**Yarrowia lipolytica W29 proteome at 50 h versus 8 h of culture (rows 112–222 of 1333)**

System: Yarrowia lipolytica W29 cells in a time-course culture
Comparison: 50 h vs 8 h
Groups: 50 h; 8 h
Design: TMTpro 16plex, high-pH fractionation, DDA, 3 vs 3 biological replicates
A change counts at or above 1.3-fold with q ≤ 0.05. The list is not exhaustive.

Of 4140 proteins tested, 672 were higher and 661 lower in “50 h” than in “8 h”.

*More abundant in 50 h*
id	name	fold	same direction in
YALI_ATCC20460_A001920.1	Note:Similar to PRB1 Cerevisin (Saccharomyces cerevisiae (strain ATCC 204508 / S288c))	2.4x	3/3
YALI_ATCC20460_F008970.1	Note:Similar to ATG44 Mitofissin (Saccharomyces cerevisiae (strain ATCC 204508 / S288c))	2.4x	3/3
YALI_ATCC20460_E010730.1	Note:Similar to YDR338C Uncharacterized transporter YDR338C (Saccharomyces cerevisiae (strain ATCC 204508 / S288c))	2.4x	3/3
YALI_ATCC20460_F008200.1	Note:Protein of unknown function	2.4x	3/3
YALI_ATCC20460_E001990.1	Note:Protein of unknown function	2.4x	3/3
YALI_ATCC20460_F001290.1	Note:Similar to CST26 2-acyl-1-lysophosphatidylinositol acyltransferase (Saccharomyces cerevisiae (strain ATCC 204508 / S288c))	2.4x	3/3
YALI_ATCC20460_E005990.1	Note:Protein of unknown function	2.4x	3/3
YALI_ATCC20460_D004190.1	Note:Similar to PDC1 Pyruvate decarboxylase (Kluyveromyces lactis (strain ATCC 8585 / CBS 2359 / DSM 70799 / NBRC 1267 / NRRL Y-1140 / WM37))	2.4x	3/3
YALI_ATCC20460_E013750.1	Note:Similar to SPAC4G8.08 Uncharacterized mitochondrial carrier C4G8.08 (Schizosaccharomyces pombe (strain 972 / ATCC 24843))	2.4x	3/3
YALI_ATCC20460_F007830.1	Note:Similar to SPAC23C11.06c Uncharacterized protein C23C11.06c (Schizosaccharomyces pombe (strain 972 / ATCC 24843))	2.4x	3/3
YALI_ATCC20460_C004460.1	Note:Similar to VTC4 Vacuolar transporter chaperone complex subunit 4 (Saccharomyces cerevisiae (strain ATCC 204508 / S288c))	2.4x	3/3
YALI_ATCC20460_E003330.1	Note:Similar to EO 2-methylene-furan-3-one reductase (Solanum lycopersicum)	2.4x	3/3
YALI_ATCC20460_F002520.1	Note:Similar to CRP1 Cruciform DNA-recognizing protein 1 (Saccharomyces cerevisiae (strain RM11-1a))	2.4x	3/3
YALI_ATCC20460_B008510.1	Note:Similar to pmp31 Plasma membrane proteolipid 31 (Schizosaccharomyces pombe (strain 972 / ATCC 24843))	2.3x	3/3
YALI_ATCC20460_A005110.4	Note:Protein of unknown function	2.3x	3/3
YALI_ATCC20460_F012970.1	Note:Protein of unknown function	2.3x	2/2
YALI_ATCC20460_C002220.1	Note:Similar to SPBC1703.13c Probable mitochondrial phosphate carrier protein (Schizosaccharomyces pombe (strain 972 / ATCC 24843))	2.3x	3/3
YALI_ATCC20460_D004070.1	Note:Similar to SPAC15E1.02c UPF0591 membrane protein C15E1.02c (Schizosaccharomyces pombe (strain 972 / ATCC 24843))	2.3x	3/3
YALI_ATCC20460_E007010.1	Note:Similar to GAB1 GPI transamidase component GAB1 (Saccharomyces cerevisiae (strain ATCC 204508 / S288c))	2.3x	2/2
YALI_ATCC20460_F011380.1	Note:Similar to ypt5 GTP-binding protein ypt5 (Schizosaccharomyces pombe (strain 972 / ATCC 24843))	2.3x	3/3
YALI_ATCC20460_B009550.1	Note:Similar to VTC1 Vacuolar transporter chaperone complex subunit 1 (Saccharomyces cerevisiae (strain ATCC 204508 / S288c))	2.3x	3/3
YALI_ATCC20460_A000060.1	Note:Protein of unknown function	2.3x	3/3
YALI_ATCC20460_F006340.1	Note:Similar to SUV3 ATP-dependent RNA helicase SUV3, mitochondrial (Saccharomyces cerevisiae (strain ATCC 204508 / S288c))	2.3x	2/2
YALI_ATCC20460_D003870.1	Note:Protein of unknown function	2.3x	2/2
YALI_ATCC20460_D008800.1	Note:Similar to PD_1892 Probable transporter PD_1892 (Xylella fastidiosa (strain Temecula1 / ATCC 700964))	2.3x	3/3
YALI_ATCC20460_A001180.1	Note:Protein of unknown function	2.3x	3/3
YALI_ATCC20460_D003290.1	Note:Similar to dgat1 Diacylglycerol O-acyltransferase 1 (Dictyostelium discoideum)	2.3x	3/3
YALI_ATCC20460_E005150.1	Note:Protein of unknown function	2.3x	3/3
YALI_ATCC20460_F005200.2	Note:Similar to YNL194C Uncharacterized plasma membrane protein YNL194C (Saccharomyces cerevisiae (strain ATCC 204508 / S288c))	2.2x	3/3
YALI_ATCC20460_A002080.1	Note:Similar to YALI0A06787g Very-long-chain 3-oxoacyl-CoA reductase (Yarrowia lipolytica (strain CLIB 122 / E 150))	2.2x	3/3
YALI_ATCC20460_C004020.1	Note:Similar to alp6 Spindle pole body component alp6 (Schizosaccharomyces pombe (strain 972 / ATCC 24843))	2.2x	2/2
YALI_ATCC20460_C000020.1	Note:Protein of unknown function	2.2x	3/3
YALI_ATCC20460_C006530.1	Note:Similar to GIT4 Glycerophosphocholine permease GIT4 (Candida albicans (strain SC5314 / ATCC MYA-2876))	2.2x	3/3
YALI_ATCC20460_D001030.1	Note:Similar to DCW1 Mannan endo-1,6-alpha-mannosidase DCW1 (Saccharomyces cerevisiae (strain ATCC 204508 / S288c))	2.2x	3/3
YALI_ATCC20460_E003080.1	Note:Similar to aspC Probable aspartate/prephenate aminotransferase (Aquifex aeolicus (strain VF5))	2.2x	3/3
YALI_ATCC20460_F010200.1	Note:Similar to CTR1 CUF1-dependent copper transporter 1 (Cryptococcus neoformans var. grubii serotype A (strain H99 / ATCC 208821 / CBS 10515 / FGSC 9487))	2.2x	3/3
YALI_ATCC20460_F009140.1	Note:Similar to ZRT2 Zinc-regulated transporter 2 (Saccharomyces cerevisiae (strain ATCC 204508 / S288c))	2.2x	3/3
YALI_ATCC20460_E007840.1	Note:Protein of unknown function	2.2x	2/2
YALI_ATCC20460_D001940.1	Note:Protein of unknown function	2.2x	3/3
YALI_ATCC20460_F002220.1	Note:Similar to nuc-1 Phosphorus acquisition-controlling protein (Neurospora crassa (strain ATCC 24698 / 74-OR23-1A / CBS 708.71 / DSM 1257 / FGSC 987))	2.2x	3/3
YALI_ATCC20460_F001890.1	Note:Protein of unknown function	2.2x	2/2
ACO5	Note:Similar to POX3 Acyl-coenzyme A oxidase 3 (Yarrowia lipolytica (strain CLIB 122 / E 150))	2.2x	3/3
YALI_ATCC20460_D003180.1	Note:Protein of unknown function	2.2x	3/3
YALI_ATCC20460_A004380.1	Note:Similar to SPAC57A7.05 Uncharacterized protein C57A7.05 (Schizosaccharomyces pombe (strain 972 / ATCC 24843))	2.2x	3/3
YALI_ATCC20460_B007070.1	Note:Similar to ERV14 ER-derived vesicles protein ERV14 (Saccharomyces cerevisiae (strain ATCC 204508 / S288c))	2.2x	3/3
YALI_ATCC20460_E014470.1	Note:Similar to mpo1 2-hydroxy-palmitic acid dioxygenase mpo1 (Schizosaccharomyces pombe (strain 972 / ATCC 24843))	2.2x	3/3
YALI_ATCC20460_F012230.1	Note:Similar to tazE Trans-enoyl reductase tazE (Aspergillus terreus (strain NIH 2624 / FGSC A1156))	2.1x	2/2
YALI_ATCC20460_F005040.1	Note:Similar to SPBC19C2.15c Probable very-long-chain (3R)-3-hydroxyacyl-CoA dehydratase (Schizosaccharomyces pombe (strain 972 / ATCC 24843))	2.1x	3/3
YALI_ATCC20460_C004040.1	Note:Similar to COX16 Cytochrome c oxidase assembly protein COX16, mitochondrial (Yarrowia lipolytica (strain CLIB 122 / E 150))	2.1x	3/3
YALI_ATCC20460_E009730.1	Note:Similar to SHR3 Secretory component protein SHR3 (Saccharomyces cerevisiae (strain ATCC 204508 / S288c))	2.1x	3/3
YALI_ATCC20460_F004680.1	Note:Protein of unknown function	2.1x	3/3
YALI_ATCC20460_C008650.1	Note:Similar to PcEST Lovastatin esterase (Penicillium rubens (strain ATCC 28089 / DSM 1075 / NRRL 1951 / Wisconsin 54-1255))	2.1x	3/3
YALI_ATCC20460_E004620.1	Note:Protein of unknown function	2.1x	2/2
YALI_ATCC20460_E008460.1	Note:Similar to URC4 Uracil catabolism protein 4 (Lachancea kluyveri)	2.1x	3/3
YALI_ATCC20460_C001310.1		2.1x	3/3
YALI_ATCC20460_E005220.1	Note:Similar to SOR1 Sorbitol dehydrogenase 1 (Saccharomyces cerevisiae (strain ATCC 204508 / S288c))	2.1x	3/3

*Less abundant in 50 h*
id	protein name	fold	same direction in
YALI_ATCC20460_B002130.1	Note:Similar to APE4 Aspartyl aminopeptidase 4 (Saccharomyces cerevisiae (strain ATCC 204508 / S288c))	2.9x	3/3
YALI_ATCC20460_E014390.1	Note:Similar to crp-6 Small ribosomal subunit protein eS27 (Neurospora crassa (strain ATCC 24698 / 74-OR23-1A / CBS 708.71 / DSM 1257 / FGSC 987))	2.9x	3/3
YALI_ATCC20460_B005890.1	Note:Similar to CAALFM_C101010WA NADH dehydrogenase [ubiquinone] iron-sulfur protein 4, mitochondrial (Candida albicans (strain SC5314 / ATCC MYA-2876))	2.8x	3/3
YALI_ATCC20460_B009190.1	Note:Similar to RSM19 Small ribosomal subunit protein uS19m (Saccharomyces cerevisiae (strain ATCC 204508 / S288c))	2.8x	3/3
YALI_ATCC20460_F011330.1	Note:Similar to KIP2 Kinesin-like protein KIP2 (Eremothecium gossypii (strain ATCC 10895 / CBS 109.51 / FGSC 9923 / NRRL Y-1056))	2.8x	3/3
YALI_ATCC20460_D005140.1	Note:Protein of unknown function	2.8x	3/3
YALI_ATCC20460_D002800.1	Note:Similar to PDC1 Pyruvate decarboxylase (Kluyveromyces lactis (strain ATCC 8585 / CBS 2359 / DSM 70799 / NBRC 1267 / NRRL Y-1140 / WM37))	2.8x	3/3
YALI_ATCC20460_D000310.1	Note:Protein of unknown function	2.8x	3/3
YALI_ATCC20460_D005730.1	Note:Similar to RPL12 Large ribosomal subunit protein uL11 (Candida albicans (strain SC5314 / ATCC MYA-2876))	2.8x	3/3
YALI_ATCC20460_F004430.1	Note:Similar to mlo2 Protein mlo2 (Schizosaccharomyces pombe (strain 972 / ATCC 24843))	2.8x	2/2
YALI_ATCC20460_B003280.1	Note:Similar to PACTB Acetyl-CoA acetyltransferase IB (Candida tropicalis)	2.7x	3/3
YALI_ATCC20460_B002960.1	Note:Similar to 4CL1 4-coumarate-CoA ligase 1 (Narcissus pseudonarcissus)	2.7x	3/3
YALI_ATCC20460_B007920.1	Note:Similar to YOL057W Probable dipeptidyl peptidase 3 (Saccharomyces cerevisiae (strain ATCC 204508 / S288c))	2.7x	3/3
YALI_ATCC20460_C004650.1	Note:Similar to RPS10 Small ribosomal subunit protein eS10 (Candida albicans (strain SC5314 / ATCC MYA-2876))	2.7x	3/3
YALI_ATCC20460_D002270.1	Note:Similar to RPL39 Large ribosomal subunit protein eL39 (Candida albicans (strain SC5314 / ATCC MYA-2876))	2.7x	3/3
YALI_ATCC20460_F012840.1	Note:Similar to CAT1 Peroxisomal catalase (Candida albicans (strain SC5314 / ATCC MYA-2876))	2.7x	3/3
YALI_ATCC20460_E008110.1	Note:Similar to COX4 Cytochrome c oxidase subunit 4, mitochondrial (Saccharomyces cerevisiae (strain ATCC 204508 / S288c))	2.7x	3/3
YALI_ATCC20460_F012260.1	Note:Protein of unknown function	2.7x	3/3
YALI_ATCC20460_E003880.1	Note:Similar to egt-2 Hercynylcysteine sulfoxide lyase (Neurospora crassa (strain ATCC 24698 / 74-OR23-1A / CBS 708.71 / DSM 1257 / FGSC 987))	2.7x	3/3
LYC1	Note:Similar to LYC1 Lysine acetyltransferase (Yarrowia lipolytica (strain CLIB 122 / E 150))	2.7x	3/3
YALI_ATCC20460_E005280.1	Note:Similar to Mccc2 Probable methylcrotonoyl-CoA carboxylase beta chain, mitochondrial (Drosophila melanogaster)	2.7x	3/3
YALI_ATCC20460_B005040.1	Note:Similar to RPS16 Small ribosomal subunit protein uS9 (Candida glabrata (strain ATCC 2001 / BCRC 20586 / JCM 3761 / NBRC 0622 / NRRL Y-65 / CBS 138))	2.7x	3/3
YALI_ATCC20460_B005020.1	Note:Similar to RPP1B Large ribosomal subunit protein P1B (Candida albicans)	2.7x	3/3
YALI_ATCC20460_F010710.1	Note:Similar to RPL25 Large ribosomal subunit protein uL23 (Cyberlindnera jadinii)	2.6x	3/3
YALI_ATCC20460_E004310.1	Note:Protein of unknown function	2.6x	3/3
YALI_ATCC20460_D002950.1	Note:Similar to fetC Iron transport multicopper oxidase fetC (Epichloe festucae (strain E2368))	2.6x	3/3
YALI_ATCC20460_F002670.1	Note:Similar to RPS12 Small ribosomal subunit protein eS12 (Candida albicans (strain SC5314 / ATCC MYA-2876))	2.6x	3/3
YALI_ATCC20460_C008410.1	Note:Protein of unknown function	2.6x	3/3
YALI_ATCC20460_E004100.1	Note:Similar to STB2 Protein STB2 (Saccharomyces cerevisiae (strain ATCC 204508 / S288c))	2.6x	3/3
YALI_ATCC20460_D009740.1	Note:Similar to Dbt Lipoamide acyltransferase component of branched-chain alpha-keto acid dehydrogenase complex, mitochondrial (Mus musculus)	2.6x	3/3
YALI_ATCC20460_E007340.1	Note:Protein of unknown function	2.6x	3/3
YALI_ATCC20460_A006940.1	Note:Similar to HSA1 Heat shock protein 70 1 (Pichia angusta)	2.6x	3/3
YALI_ATCC20460_D004230.1	Note:Similar to RPL23A Large ribosomal subunit protein uL14 (Candida albicans (strain SC5314 / ATCC MYA-2876))	2.6x	3/3
YALI_ATCC20460_F006060.1	Note:Similar to RPS17B Small ribosomal subunit protein eS17 (Candida albicans (strain SC5314 / ATCC MYA-2876))	2.5x	3/3
FYV4	Note:Similar to FYV4 Small ribosomal subunit protein mS41 (Yarrowia lipolytica (strain CLIB 122 / E 150))	2.5x	3/3
YALI_ATCC20460_B005570.1	Note:Similar to RPP0 Large ribosomal subunit protein uL10 (Saccharomyces cerevisiae (strain ATCC 204508 / S288c))	2.5x	3/3
YALI_ATCC20460_E008220.1	Note:Similar to MIP11 MST50-interacting protein 11 (Pyricularia oryzae (strain 70-15 / ATCC MYA-4617 / FGSC 8958))	2.5x	3/3
EGD1	Note:Similar to EGD1 Nascent polypeptide-associated complex subunit beta (Yarrowia lipolytica (strain CLIB 122 / E 150))	2.5x	3/3
YALI_ATCC20460_E008440.1	Note:Similar to pdxT Pyridoxal 5'-phosphate synthase subunit PdxT (Pyrococcus furiosus (strain ATCC 43587 / DSM 3638 / JCM 8422 / Vc1))	2.5x	3/3
YALI_ATCC20460_D000040.1	Note:Similar to SCP2 Sterol carrier protein 2 (Fragment) (Gallus gallus)	2.5x	3/3
YALI_ATCC20460_F001400.1	Note:Similar to COX13 Cytochrome c oxidase subunit 13, mitochondrial (Saccharomyces cerevisiae (strain ATCC 204508 / S288c))	2.5x	3/3
YALI_ATCC20460_F003650.1	Note:Similar to RPL29 Large ribosomal subunit protein eL29 (Candida albicans (strain SC5314 / ATCC MYA-2876))	2.5x	3/3
YALI_ATCC20460_F010730.1	Note:Similar to yfcG Disulfide-bond oxidoreductase YfcG (Escherichia coli (strain K12))	2.5x	3/3
YALI_ATCC20460_F011160.1	Note:Similar to oxct1 Probable succinyl-CoA:3-ketoacid coenzyme A transferase, mitochondrial (Dictyostelium discoideum)	2.4x	3/3
YALI_ATCC20460_F002960.1	Note:Protein of unknown function	2.4x	3/3
YALI_ATCC20460_F003990.1	Note:Similar to swoH Nucleoside diphosphate kinase (Emericella nidulans (strain FGSC A4 / ATCC 38163 / CBS 112.46 / NRRL 194 / M139))	2.4x	3/3
YALI_ATCC20460_E001910.1	Note:Similar to YNL040W Putative alanyl-tRNA editing protein alaX (Saccharomyces cerevisiae (strain ATCC 204508 / S288c))	2.4x	3/3
YALI_ATCC20460_B000530.1	Note:Similar to LEU1 3-isopropylmalate dehydratase (Saccharomyces cerevisiae (strain ATCC 204508 / S288c))	2.4x	3/3
YALI_ATCC20460_E008330.1	Note:Similar to spe2 S-adenosylmethionine decarboxylase proenzyme (Schizosaccharomyces pombe (strain 972 / ATCC 24843))	2.4x	3/3
YALI_ATCC20460_D003580.1	Note:Similar to Bckdha 2-oxoisovalerate dehydrogenase subunit alpha, mitochondrial (Mus musculus)	2.4x	3/3
YALI_ATCC20460_F002180.1	Note:Similar to bkdB 2-oxoisovalerate dehydrogenase subunit beta, mitochondrial (Dictyostelium discoideum)	2.4x	3/3
YALI_ATCC20460_C004310.1	Note:Similar to PGUG_00921 Trimethyllysine dioxygenase (Meyerozyma guilliermondii (strain ATCC 6260 / CBS 566 / DSM 6381 / JCM 1539 / NBRC 10279 / NRRL Y-324))	2.4x	3/3
POT1	Note:Similar to POT1 3-ketoacyl-CoA thiolase, peroxisomal (Yarrowia lipolytica (strain CLIB 122 / E 150))	2.4x	3/3
YALI_ATCC20460_F001790.1	Note:Similar to SPAC458.02c Uncharacterized protein C458.02c (Schizosaccharomyces pombe (strain 972 / ATCC 24843))	2.4x	3/3
YALI_ATCC20460_E010210.1	Note:Similar to F46B6.12 UPF0587 protein F46B6.12 (Caenorhabditis elegans)	2.4x	3/3